**Aldose 1-epimerase (GALM) in Oryctolagus cuniculus**

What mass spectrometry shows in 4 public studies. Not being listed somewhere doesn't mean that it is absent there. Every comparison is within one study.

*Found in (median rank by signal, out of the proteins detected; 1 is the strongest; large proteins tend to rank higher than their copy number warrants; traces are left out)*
liver [rank 180 of 800 (3 studies, 160 to 250)]
liver (Oryctolagus cuniculus with Rabbit haemorrhagic disease virus) [rank 300 of 1200 (1 study)]
heart left ventricle [rank 3000 of 4300 (1 study)]